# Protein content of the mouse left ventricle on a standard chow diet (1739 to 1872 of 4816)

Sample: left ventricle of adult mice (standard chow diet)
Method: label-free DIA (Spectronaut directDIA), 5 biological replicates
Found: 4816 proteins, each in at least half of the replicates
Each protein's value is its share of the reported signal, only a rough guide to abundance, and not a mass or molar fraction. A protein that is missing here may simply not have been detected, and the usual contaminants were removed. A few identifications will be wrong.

| gene | amount (ppm) | detected in |
| --- | --- | --- |
| Ddb1 | 17 | 5/5 |
| Capn1 | 17 | 5/5 |
| Pvalb | 17 | 5/5 |
| Ehd3 | 17 | 5/5 |
| H2-K1 | 17 | 5/5 |
| Rbbp9 | 17 | 5/5 |
| Cnpy2 | 17 | 5/5 |
| Eps15l1 | 17 | 5/5 |
| Abce1 | 17 | 5/5 |
| Cd34 | 17 | 5/5 |
| Cd47 | 17 | 5/5 |
| Nucb1 | 17 | 5/5 |
| Eif3j1 | 17 | 5/5 |
| Snd1 | 17 | 5/5 |
| Usp9x | 17 | 5/5 |
| Shmt1 | 17 | 5/5 |
| Eif3g | 16 | 5/5 |
| Ap2a1 | 16 | 5/5 |
| Copb1 | 16 | 5/5 |
| Purb | 16 | 5/5 |
| Kpna3 | 16 | 5/5 |
| G3bp1 | 16 | 5/5 |
| Sec24c | 16 | 5/5 |
| Myl9 | 16 | 5/5 |
| Snx5 | 16 | 5/5 |
| Dctn3 | 16 | 5/5 |
| Mtatp6 | 16 | 4/5 |
| Khdrbs3 | 16 | 5/5 |
| Nt5dc3 | 16 | 5/5 |
| Lama5 | 16 | 5/5 |
| Actbl2 | 16 | 5/5 |
| Trim55 | 16 | 5/5 |
| Impdh1 | 16 | 5/5 |
| Mrps35 | 16 | 5/5 |
| Aldob | 16 | 5/5 |
| Epb41 | 16 | 5/5 |
| Ltbp4 | 16 | 5/5 |
| Ppp5c | 16 | 5/5 |
| Lactb | 16 | 5/5 |
| Pfkp | 16 | 5/5 |
| Rabggta | 16 | 5/5 |
| Vtn | 16 | 5/5 |
| Tmed2 | 16 | 5/5 |
| Rap1b | 16 | 5/5 |
| Macroh2a1 | 16 | 5/5 |
| Nadk2 | 16 | 5/5 |
| Dad1 | 16 | 5/5 |
| Ccdc51 | 16 | 5/5 |
| Erp44 | 16 | 5/5 |
| Eif3h | 16 | 5/5 |
| Gspt1 | 16 | 5/5 |
| Sun2 | 16 | 5/5 |
| Eif2a | 16 | 5/5 |
| Srprb | 16 | 5/5 |
| Blvrb | 16 | 5/5 |
| Rab5b | 16 | 5/5 |
| Tiprl | 16 | 5/5 |
| Lars1 | 16 | 5/5 |
| Mrps10 | 16 | 5/5 |
| Pdxk | 16 | 5/5 |
| Wbp2 | 16 | 5/5 |
| Tsc22d1 | 16 | 5/5 |
| Nbr1 | 16 | 4/5 |
| Mlec | 16 | 5/5 |
| Rnf114 | 16 | 5/5 |
| Dynll1 | 16 | 5/5 |
| Pxdn | 16 | 5/5 |
| Rbbp7 | 16 | 5/5 |
| Ostf1 | 16 | 5/5 |
| Rnpep | 16 | 5/5 |
| Coro1b | 16 | 5/5 |
| Efemp1 | 16 | 5/5 |
| Ubl4a | 16 | 5/5 |
| Sdhaf1 | 16 | 5/5 |
| Rps24 | 16 | 5/5 |
| Rps17 | 15 | 5/5 |
| Alyref | 15 | 5/5 |
| Ddx39b | 15 | 5/5 |
| Adprh | 15 | 5/5 |
| Atp6v1g1 | 15 | 5/5 |
| Add1 | 15 | 5/5 |
| Ppm1k | 15 | 5/5 |
| Sypl1 | 15 | 5/5 |
| Mrps15 | 15 | 5/5 |
| B2m | 15 | 5/5 |
| Gpsm1 | 15 | 5/5 |
| Nt5c2 | 15 | 5/5 |
| Ganab | 15 | 5/5 |
| Ube3a | 15 | 5/5 |
| Tm9sf2 | 15 | 5/5 |
| Gps1 | 15 | 5/5 |
| Ubxn8 | 15 | 5/5 |
| Ivns1abp | 15 | 5/5 |
| Arf4 | 15 | 5/5 |
| Mcur1 | 15 | 5/5 |
| Ly6c1 | 15 | 5/5 |
| Ceacam1 | 15 | 5/5 |
| Ppp1cc | 15 | 5/5 |
| Galk1 | 15 | 5/5 |
| Lrrc57 | 15 | 5/5 |
| Dars2 | 15 | 5/5 |
| Cttn | 15 | 5/5 |
| Cul2 | 15 | 5/5 |
| Tigar | 15 | 5/5 |
| Cr1l | 15 | 5/5 |
| Sars2 | 15 | 5/5 |
| Mars2 | 15 | 5/5 |
| Pfdn6 | 15 | 5/5 |
| Tcp1 | 15 | 5/5 |
| Cops6 | 15 | 5/5 |
| Mecp2 | 15 | 5/5 |
| Nedd4 | 15 | 5/5 |
| Lsm4 | 15 | 5/5 |
| Minpp1 | 15 | 5/5 |
| Gnaq | 15 | 5/5 |
| Sfxn3 | 15 | 5/5 |
| Acy1 | 15 | 5/5 |
| Echdc1 | 15 | 5/5 |
| Abhd10 | 15 | 5/5 |
| Cox15 | 15 | 5/5 |
| Mrpl32 | 15 | 5/5 |
| Txndc12 | 15 | 5/5 |
| Thy1 | 15 | 5/5 |
| Ipo7 | 15 | 5/5 |
| Tmx3 | 15 | 5/5 |
| Snap23 | 15 | 5/5 |
| Entpd2 | 15 | 5/5 |
| Atp6v0d1 | 15 | 5/5 |
| Hmga1 | 15 | 5/5 |
| Tmem43 | 15 | 5/5 |
| Timm23 | 15 | 5/5 |
| Agrn | 15 | 5/5 |
| Sh3pxd2a | 15 | 4/5 |
| Snu13 | 15 | 5/5 |